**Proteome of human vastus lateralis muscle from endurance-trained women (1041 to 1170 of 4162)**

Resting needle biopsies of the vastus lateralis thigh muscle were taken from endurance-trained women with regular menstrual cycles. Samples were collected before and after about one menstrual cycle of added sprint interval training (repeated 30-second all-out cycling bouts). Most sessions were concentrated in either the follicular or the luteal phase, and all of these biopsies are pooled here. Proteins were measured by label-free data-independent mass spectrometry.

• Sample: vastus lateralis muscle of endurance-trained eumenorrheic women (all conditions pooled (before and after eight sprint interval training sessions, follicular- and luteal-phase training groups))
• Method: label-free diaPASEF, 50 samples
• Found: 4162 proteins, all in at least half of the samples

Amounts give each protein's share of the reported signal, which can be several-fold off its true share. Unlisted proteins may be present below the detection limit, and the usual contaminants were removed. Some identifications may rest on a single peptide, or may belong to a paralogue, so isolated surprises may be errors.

{"rank": 1041, "gene": "STUB1", "accession": "Q9UNE7", "protein": "E3 ubiquitin-protein ligase CHIP", "abundance (ppm)": 69, "detected in": "50/50"}
{"rank": 1042, "gene": "XRCC6", "accession": "P12956", "protein": "X-ray repair cross-complementing protein 6", "abundance (ppm)": 69, "detected in": "50/50"}
{"rank": 1043, "gene": "NTMT1", "accession": "Q9BV86", "protein": "N-terminal Xaa-Pro-Lys N-methyltransferase 1", "abundance (ppm)": 69, "detected in": "50/50"}
{"rank": 1044, "gene": "PSMD8", "accession": "P48556", "protein": "26S proteasome non-ATPase regulatory subunit 8", "abundance (ppm)": 69, "detected in": "50/50"}
{"rank": 1045, "gene": "VPS4B", "accession": "O75351", "protein": "Vacuolar protein sorting-associated protein 4B", "abundance (ppm)": 68, "detected in": "50/50"}
{"rank": 1046, "gene": "PDIA6", "accession": "Q15084", "protein": "Protein disulfide-isomerase A6", "abundance (ppm)": 68, "detected in": "50/50"}
{"rank": 1047, "gene": "PUDP", "accession": "Q08623", "protein": "Pseudouridine-5'-phosphatase", "abundance (ppm)": 68, "detected in": "50/50"}
{"rank": 1048, "gene": "JAGN1", "accession": "Q8N5M9", "protein": "Protein jagunal homolog 1", "abundance (ppm)": 68, "detected in": "50/50"}
{"rank": 1049, "gene": "RDH13", "accession": "Q8NBN7", "protein": "Retinol dehydrogenase 13", "abundance (ppm)": 68, "detected in": "50/50"}
{"rank": 1050, "gene": "RABGAP1", "accession": "Q9Y3P9", "protein": "Rab GTPase-activating protein 1", "abundance (ppm)": 68, "detected in": "50/50"}
{"rank": 1051, "gene": "MRPS23", "accession": "Q9Y3D9", "protein": "Small ribosomal subunit protein mS23", "abundance (ppm)": 68, "detected in": "50/50"}
{"rank": 1052, "gene": "FXN", "accession": "Q16595", "protein": "Frataxin, mitochondrial", "abundance (ppm)": 68, "detected in": "50/50"}
{"rank": 1053, "gene": "PLS3", "accession": "P13797", "protein": "Plastin-3", "abundance (ppm)": 68, "detected in": "50/50"}
{"rank": 1054, "gene": "DDX17", "accession": "Q92841", "protein": "Probable ATP-dependent RNA helicase DDX17", "abundance (ppm)": 68, "detected in": "50/50"}
{"rank": 1055, "gene": "LIMCH1", "accession": "Q9UPQ0", "protein": "LIM and calponin homology domains-containing protein 1", "abundance (ppm)": 67, "detected in": "50/50"}
{"rank": 1056, "gene": "SLC35A4", "accession": "L0R6Q1", "protein": "SLC35A4 upstream open reading frame protein", "abundance (ppm)": 67, "detected in": "50/50"}
{"rank": 1057, "gene": "RPL12", "accession": "P30050", "protein": "Large ribosomal subunit protein uL11", "abundance (ppm)": 67, "detected in": "50/50"}
{"rank": 1058, "gene": "NAP1L4", "accession": "Q99733", "protein": "Nucleosome assembly protein 1-like 4", "abundance (ppm)": 67, "detected in": "50/50"}
{"rank": 1059, "gene": "RUVBL1", "accession": "Q9Y265", "protein": "RuvB-like 1", "abundance (ppm)": 67, "detected in": "50/50"}
{"rank": 1060, "gene": "UCHL1", "accession": "P09936", "protein": "Ubiquitin carboxyl-terminal hydrolase isozyme L1", "abundance (ppm)": 67, "detected in": "50/50"}
{"rank": 1061, "gene": "RPS20", "accession": "P60866", "protein": "Small ribosomal subunit protein uS10", "abundance (ppm)": 67, "detected in": "50/50"}
{"rank": 1062, "gene": "MYH10", "accession": "P35580", "protein": "Myosin-10", "abundance (ppm)": 67, "detected in": "50/50"}
{"rank": 1063, "gene": "C11orf54", "accession": "Q9H0W9", "protein": "Ester hydrolase C11orf54", "abundance (ppm)": 66, "detected in": "50/50"}
{"rank": 1064, "gene": "OPA1", "accession": "O60313", "protein": "Dynamin-like GTPase OPA1, mitochondrial", "abundance (ppm)": 66, "detected in": "50/50"}
{"rank": 1065, "gene": "COPS3", "accession": "Q9UNS2", "protein": "COP9 signalosome complex subunit 3", "abundance (ppm)": 66, "detected in": "50/50"}
{"rank": 1066, "gene": "RPS12", "accession": "P25398", "protein": "Small ribosomal subunit protein eS12", "abundance (ppm)": 66, "detected in": "50/50"}
{"rank": 1067, "gene": "SPEG", "accession": "Q15772", "protein": "Striated muscle preferentially expressed protein kinase", "abundance (ppm)": 66, "detected in": "50/50"}
{"rank": 1068, "gene": "TIMM8A", "accession": "O60220", "protein": "Mitochondrial import inner membrane translocase subunit Tim8 A", "abundance (ppm)": 66, "detected in": "50/50"}
{"rank": 1069, "gene": "PPP3CA", "accession": "Q08209", "protein": "Protein phosphatase 3 catalytic subunit alpha", "abundance (ppm)": 66, "detected in": "50/50"}
{"rank": 1070, "gene": "PALLD", "accession": "Q8WX93", "protein": "Palladin", "abundance (ppm)": 66, "detected in": "50/50"}
{"rank": 1071, "gene": "PSMC5", "accession": "P62195", "protein": "26S proteasome regulatory subunit 8", "abundance (ppm)": 66, "detected in": "50/50"}
{"rank": 1072, "gene": "XRCC5", "accession": "P13010", "protein": "X-ray repair cross-complementing protein 5", "abundance (ppm)": 66, "detected in": "50/50"}
{"rank": 1073, "gene": "H2AZ1/H2AZ2", "accession": "P0C0S5", "protein": "Histone H2A.Z", "abundance (ppm)": 66, "detected in": "50/50"}
{"rank": 1074, "gene": "PI4KA", "accession": "P42356", "protein": "Phosphatidylinositol 4-kinase alpha", "abundance (ppm)": 65, "detected in": "50/50"}
{"rank": 1075, "gene": "XIRP2", "accession": "A4UGR9", "protein": "Xin actin-binding repeat-containing protein 2", "abundance (ppm)": 65, "detected in": "50/50"}
{"rank": 1076, "gene": "TUBB6", "accession": "Q9BUF5", "protein": "Tubulin beta-6 chain", "abundance (ppm)": 65, "detected in": "50/50"}
{"rank": 1077, "gene": "BCKDK", "accession": "O14874", "protein": "Branched-chain alpha-ketoacid dehydrogenase kinase", "abundance (ppm)": 65, "detected in": "50/50"}
{"rank": 1078, "gene": "HARS2", "accession": "P49590", "protein": "Histidine--tRNA ligase, mitochondrial", "abundance (ppm)": 65, "detected in": "50/50"}
{"rank": 1079, "gene": "HSDL1", "accession": "Q3SXM5", "protein": "Inactive hydroxysteroid dehydrogenase-like protein 1", "abundance (ppm)": 65, "detected in": "50/50"}
{"rank": 1080, "gene": "MYO1C", "accession": "O00159", "protein": "Unconventional myosin-Ic", "abundance (ppm)": 65, "detected in": "50/50"}
{"rank": 1081, "gene": "ALAD", "accession": "P13716", "protein": "Delta-aminolevulinic acid dehydratase", "abundance (ppm)": 65, "detected in": "50/50"}
{"rank": 1082, "gene": "ECHDC1", "accession": "Q9NTX5", "protein": "Ethylmalonyl-CoA decarboxylase", "abundance (ppm)": 65, "detected in": "50/50"}
{"rank": 1083, "gene": "ABHD10", "accession": "Q9NUJ1", "protein": "Palmitoyl-protein thioesterase ABHD10, mitochondrial", "abundance (ppm)": 65, "detected in": "50/50"}
{"rank": 1084, "gene": "TXNDC17", "accession": "Q9BRA2", "protein": "Thioredoxin domain-containing protein 17", "abundance (ppm)": 65, "detected in": "50/50"}
{"rank": 1085, "gene": "DDX6", "accession": "P26196", "protein": "Probable ATP-dependent RNA helicase DDX6", "abundance (ppm)": 64, "detected in": "50/50"}
{"rank": 1086, "gene": "ME2", "accession": "P23368", "protein": "NAD-dependent malic enzyme, mitochondrial", "abundance (ppm)": 64, "detected in": "50/50"}
{"rank": 1087, "gene": "RPL18A", "accession": "Q02543", "protein": "Large ribosomal subunit protein eL20", "abundance (ppm)": 64, "detected in": "50/50"}
{"rank": 1088, "gene": "RAB6A", "accession": "P20340", "protein": "Ras-related protein Rab-6A", "abundance (ppm)": 64, "detected in": "50/50"}
{"rank": 1089, "gene": "ADIPOQ", "accession": "Q15848", "protein": "Adiponectin", "abundance (ppm)": 64, "detected in": "50/50"}
{"rank": 1090, "gene": "UQCC6", "accession": "Q69YU5", "protein": "Ubiquinol-cytochrome c reductase complex assembly factor 6", "abundance (ppm)": 64, "detected in": "50/50"}
{"rank": 1091, "gene": "A1BG", "accession": "P04217", "protein": "Alpha-1B-glycoprotein", "abundance (ppm)": 64, "detected in": "50/50"}
{"rank": 1092, "gene": "CDV3", "accession": "Q9UKY7", "protein": "Protein CDV3 homolog", "abundance (ppm)": 64, "detected in": "50/50"}
{"rank": 1093, "gene": "AKR1A1", "accession": "P14550", "protein": "Aldo-keto reductase family 1 member A1", "abundance (ppm)": 64, "detected in": "50/50"}
{"rank": 1094, "gene": "FBLN5", "accession": "Q9UBX5", "protein": "Fibulin-5", "abundance (ppm)": 64, "detected in": "50/50"}
{"rank": 1095, "gene": "KLHL31", "accession": "Q9H511", "protein": "Kelch-like protein 31", "abundance (ppm)": 64, "detected in": "50/50"}
{"rank": 1096, "gene": "SORBS1", "accession": "Q9BX66", "protein": "Sorbin and SH3 domain-containing protein 1", "abundance (ppm)": 64, "detected in": "50/50"}
{"rank": 1097, "gene": "EIF3C", "accession": "Q99613", "protein": "Eukaryotic translation initiation factor 3 subunit C", "abundance (ppm)": 64, "detected in": "50/50"}
{"rank": 1098, "gene": "DCTN1", "accession": "Q14203", "protein": "Dynactin subunit 1", "abundance (ppm)": 63, "detected in": "50/50"}
{"rank": 1099, "gene": "MRPS31", "accession": "Q92665", "protein": "Small ribosomal subunit protein mS31", "abundance (ppm)": 63, "detected in": "50/50"}
{"rank": 1100, "gene": "MAP3K20", "accession": "Q9NYL2", "protein": "Mitogen-activated protein kinase kinase kinase 20", "abundance (ppm)": 63, "detected in": "50/50"}
{"rank": 1101, "gene": "WARS1", "accession": "P23381", "protein": "Tryptophan--tRNA ligase, cytoplasmic", "abundance (ppm)": 63, "detected in": "50/50"}
{"rank": 1102, "gene": "CCT5", "accession": "P48643", "protein": "T-complex protein 1 subunit epsilon", "abundance (ppm)": 63, "detected in": "50/50"}
{"rank": 1103, "gene": "COBL", "accession": "O75128", "protein": "Protein cordon-bleu", "abundance (ppm)": 63, "detected in": "50/50"}
{"rank": 1104, "gene": "STT3B", "accession": "Q8TCJ2", "protein": "Dolichyl-diphosphooligosaccharide--protein glycosyltransferase subunit STT3B", "abundance (ppm)": 63, "detected in": "50/50"}
{"rank": 1105, "gene": "PPP2R2A", "accession": "P63151", "protein": "Serine/threonine-protein phosphatase 2A 55 kDa regulatory subunit B alpha isoform", "abundance (ppm)": 63, "detected in": "50/50"}
{"rank": 1106, "gene": "HNRNPA3", "accession": "P51991", "protein": "Heterogeneous nuclear ribonucleoprotein A3", "abundance (ppm)": 63, "detected in": "50/50"}
{"rank": 1107, "gene": "PDAP1", "accession": "Q13442", "protein": "28 kDa heat- and acid-stable phosphoprotein", "abundance (ppm)": 62, "detected in": "50/50"}
{"rank": 1108, "gene": "VPS29", "accession": "Q9UBQ0", "protein": "Vacuolar protein sorting-associated protein 29", "abundance (ppm)": 62, "detected in": "50/50"}
{"rank": 1109, "gene": "DTYMK", "accession": "P23919", "protein": "Thymidylate kinase", "abundance (ppm)": 62, "detected in": "50/50"}
{"rank": 1110, "gene": "AKAP1", "accession": "Q92667", "protein": "A-kinase anchor protein 1, mitochondrial", "abundance (ppm)": 62, "detected in": "50/50"}
{"rank": 1111, "gene": "CLTCL1", "accession": "P53675", "protein": "Clathrin heavy chain 2", "abundance (ppm)": 62, "detected in": "50/50"}
{"rank": 1112, "gene": "HNRNPH2", "accession": "P55795", "protein": "Heterogeneous nuclear ribonucleoprotein H2", "abundance (ppm)": 62, "detected in": "50/50"}
{"rank": 1113, "gene": "PCBP2", "accession": "Q15366", "protein": "Poly(rC)-binding protein 2", "abundance (ppm)": 62, "detected in": "50/50"}
{"rank": 1114, "gene": "OGN", "accession": "P20774", "protein": "Mimecan", "abundance (ppm)": 62, "detected in": "50/50"}
{"rank": 1115, "gene": "CRIP2", "accession": "P52943", "protein": "Cysteine-rich protein 2", "abundance (ppm)": 62, "detected in": "50/50"}
{"rank": 1116, "gene": "ECPAS", "accession": "Q5VYK3", "protein": "Proteasome adapter and scaffold protein ECM29", "abundance (ppm)": 62, "detected in": "50/50"}
{"rank": 1117, "gene": "SSBP1", "accession": "Q04837", "protein": "Single-stranded DNA-binding protein, mitochondrial", "abundance (ppm)": 62, "detected in": "50/50"}
{"rank": 1118, "gene": "HSD17B12", "accession": "Q53GQ0", "protein": "Very-long-chain 3-oxoacyl-CoA reductase", "abundance (ppm)": 62, "detected in": "50/50"}
{"rank": 1119, "gene": "SSPN", "accession": "Q14714", "protein": "Sarcospan", "abundance (ppm)": 62, "detected in": "50/50"}
{"rank": 1120, "gene": "BPGM", "accession": "P07738", "protein": "Bisphosphoglycerate mutase", "abundance (ppm)": 62, "detected in": "50/50"}
{"rank": 1121, "gene": "COL4A1", "accession": "P02462", "protein": "Collagen alpha-1(IV) chain", "abundance (ppm)": 62, "detected in": "50/50"}
{"rank": 1122, "gene": "IVD", "accession": "P26440", "protein": "Isovaleryl-CoA dehydrogenase, mitochondrial", "abundance (ppm)": 61, "detected in": "50/50"}
{"rank": 1123, "gene": "FLOT1", "accession": "O75955", "protein": "Flotillin-1", "abundance (ppm)": 61, "detected in": "50/50"}
{"rank": 1124, "gene": "IDH3B", "accession": "O43837", "protein": "Isocitrate dehydrogenase [NAD] subunit beta, mitochondrial", "abundance (ppm)": 61, "detected in": "50/50"}
{"rank": 1125, "gene": "PANK4", "accession": "Q9NVE7", "protein": "4'-phosphopantetheine phosphatase", "abundance (ppm)": 61, "detected in": "50/50"}
{"rank": 1126, "gene": "CSRP1", "accession": "P21291", "protein": "Cysteine and glycine-rich protein 1", "abundance (ppm)": 61, "detected in": "50/50"}
{"rank": 1127, "gene": "IQGAP1", "accession": "P46940", "protein": "Ras GTPase-activating-like protein IQGAP1", "abundance (ppm)": 61, "detected in": "50/50"}
{"rank": 1128, "gene": "FXR2", "accession": "P51116", "protein": "RNA-binding protein FXR2", "abundance (ppm)": 61, "detected in": "50/50"}
{"rank": 1129, "gene": "LASP1", "accession": "Q14847", "protein": "LIM and SH3 domain protein 1", "abundance (ppm)": 61, "detected in": "50/50"}
{"rank": 1130, "gene": "ESYT2", "accession": "A0FGR8", "protein": "Extended synaptotagmin-2", "abundance (ppm)": 61, "detected in": "50/50"}
{"rank": 1131, "gene": "CLU", "accession": "P10909", "protein": "Clusterin", "abundance (ppm)": 61, "detected in": "50/50"}
{"rank": 1132, "gene": "ACSS1", "accession": "Q9NUB1", "protein": "Acetyl-coenzyme A synthetase 2-like, mitochondrial", "abundance (ppm)": 61, "detected in": "50/50"}
{"rank": 1133, "gene": "EPRS1", "accession": "P07814", "protein": "Bifunctional glutamate/proline--tRNA ligase", "abundance (ppm)": 61, "detected in": "50/50"}
{"rank": 1134, "gene": "PSMC6", "accession": "P62333", "protein": "26S proteasome regulatory subunit 10B", "abundance (ppm)": 61, "detected in": "50/50"}
{"rank": 1135, "gene": "PRKG1", "accession": "Q13976", "protein": "cGMP-dependent protein kinase 1", "abundance (ppm)": 61, "detected in": "50/50"}
{"rank": 1136, "gene": "HSD17B8", "accession": "Q92506", "protein": "(3R)-3-hydroxyacyl-CoA dehydrogenase", "abundance (ppm)": 60, "detected in": "50/50"}
{"rank": 1137, "gene": "FKBP5", "accession": "Q13451", "protein": "Peptidyl-prolyl cis-trans isomerase FKBP5", "abundance (ppm)": 60, "detected in": "50/50"}
{"rank": 1138, "gene": "USO1", "accession": "O60763", "protein": "General vesicular transport factor p115", "abundance (ppm)": 60, "detected in": "50/50"}
{"rank": 1139, "gene": "DAD1", "accession": "P61803", "protein": "Dolichyl-diphosphooligosaccharide--protein glycosyltransferase subunit DAD1", "abundance (ppm)": 60, "detected in": "50/50"}
{"rank": 1140, "gene": "CSDE1", "accession": "O75534", "protein": "Cold shock domain-containing protein E1", "abundance (ppm)": 60, "detected in": "50/50"}
{"rank": 1141, "gene": "SEC24C", "accession": "P53992", "protein": "Protein transport protein Sec24C", "abundance (ppm)": 60, "detected in": "50/50"}
{"rank": 1142, "gene": "ERGIC1", "accession": "Q969X5", "protein": "Endoplasmic reticulum-Golgi intermediate compartment protein 1", "abundance (ppm)": 60, "detected in": "50/50"}
{"rank": 1143, "gene": "TINAGL1", "accession": "Q9GZM7", "protein": "Tubulointerstitial nephritis antigen-like", "abundance (ppm)": 60, "detected in": "50/50"}
{"rank": 1144, "gene": "RAB21", "accession": "Q9UL25", "protein": "Ras-related protein Rab-21", "abundance (ppm)": 60, "detected in": "50/50"}
{"rank": 1145, "gene": "DAP3", "accession": "P51398", "protein": "Small ribosomal subunit protein mS29", "abundance (ppm)": 60, "detected in": "50/50"}
{"rank": 1146, "gene": "RPL15", "accession": "P61313", "protein": "Large ribosomal subunit protein eL15", "abundance (ppm)": 60, "detected in": "50/50"}
{"rank": 1147, "gene": "APOL2", "accession": "Q9BQE5", "protein": "Apolipoprotein L2", "abundance (ppm)": 59, "detected in": "50/50"}
{"rank": 1148, "gene": "DDX5", "accession": "P17844", "protein": "Probable ATP-dependent RNA helicase DDX5", "abundance (ppm)": 59, "detected in": "50/50"}
{"rank": 1149, "gene": "NCL", "accession": "P19338", "protein": "Nucleolin", "abundance (ppm)": 59, "detected in": "50/50"}
{"rank": 1150, "gene": "MCCC1", "accession": "Q96RQ3", "protein": "Methylcrotonoyl-CoA carboxylase subunit alpha, mitochondrial", "abundance (ppm)": 59, "detected in": "50/50"}
{"rank": 1151, "gene": "MCEE", "accession": "Q96PE7", "protein": "Methylmalonyl-CoA epimerase, mitochondrial", "abundance (ppm)": 59, "detected in": "50/50"}
{"rank": 1152, "gene": "THEM6", "accession": "Q8WUY1", "protein": "Protein THEM6", "abundance (ppm)": 59, "detected in": "50/50"}
{"rank": 1153, "gene": "CZIB", "accession": "Q9NWV4", "protein": "CXXC motif containing zinc binding protein", "abundance (ppm)": 59, "detected in": "50/50"}
{"rank": 1154, "gene": "CUL1", "accession": "Q13616", "protein": "Cullin-1", "abundance (ppm)": 59, "detected in": "50/50"}
{"rank": 1155, "gene": "RPL10A", "accession": "P62906", "protein": "Large ribosomal subunit protein uL1", "abundance (ppm)": 59, "detected in": "50/50"}
{"rank": 1156, "gene": "MAVS", "accession": "Q7Z434", "protein": "Mitochondrial antiviral-signaling protein", "abundance (ppm)": 59, "detected in": "50/50"}
{"rank": 1157, "gene": "IBA57", "accession": "Q5T440", "protein": "Iron-sulfur cluster assembly factor IBA57, mitochondrial", "abundance (ppm)": 59, "detected in": "50/50"}
{"rank": 1158, "gene": "LPCAT3", "accession": "Q6P1A2", "protein": "Lysophospholipid acyltransferase 5", "abundance (ppm)": 59, "detected in": "50/50"}
{"rank": 1159, "gene": "RAB18", "accession": "Q9NP72", "protein": "Ras-related protein Rab-18", "abundance (ppm)": 59, "detected in": "50/50"}
{"rank": 1160, "gene": "ABCF1", "accession": "Q8NE71", "protein": "ATP-binding cassette sub-family F member 1", "abundance (ppm)": 59, "detected in": "50/50"}
{"rank": 1161, "gene": "GALM", "accession": "Q96C23", "protein": "Galactose mutarotase", "abundance (ppm)": 59, "detected in": "50/50"}
{"rank": 1162, "gene": "SCP2", "accession": "P22307", "protein": "Sterol carrier protein 2", "abundance (ppm)": 58, "detected in": "50/50"}
{"rank": 1163, "gene": "MMUT", "accession": "P22033", "protein": "Methylmalonyl-CoA mutase, mitochondrial", "abundance (ppm)": 58, "detected in": "50/50"}
{"rank": 1164, "gene": "MT-ATP8", "accession": "P03928", "protein": "ATP synthase F(0) complex subunit 8", "abundance (ppm)": 58, "detected in": "49/50"}
{"rank": 1165, "gene": "RBBP7", "accession": "Q16576", "protein": "Histone-binding protein RBBP7", "abundance (ppm)": 58, "detected in": "50/50"}
{"rank": 1166, "gene": "D2HGDH", "accession": "Q8N465", "protein": "D-2-hydroxyglutarate dehydrogenase, mitochondrial", "abundance (ppm)": 58, "detected in": "50/50"}
{"rank": 1167, "gene": "MYG1", "accession": "Q9HB07", "protein": "MYG1 exonuclease", "abundance (ppm)": 58, "detected in": "50/50"}
{"rank": 1168, "gene": "RPN2", "accession": "P04844", "protein": "Dolichyl-diphosphooligosaccharide--protein glycosyltransferase subunit 2", "abundance (ppm)": 58, "detected in": "50/50"}
{"rank": 1169, "gene": "HOMER1", "accession": "Q86YM7", "protein": "Homer protein homolog 1", "abundance (ppm)": 58, "detected in": "50/50"}
{"rank": 1170, "gene": "CAST", "accession": "P20810", "protein": "Calpastatin", "abundance (ppm)": 58, "detected in": "50/50"}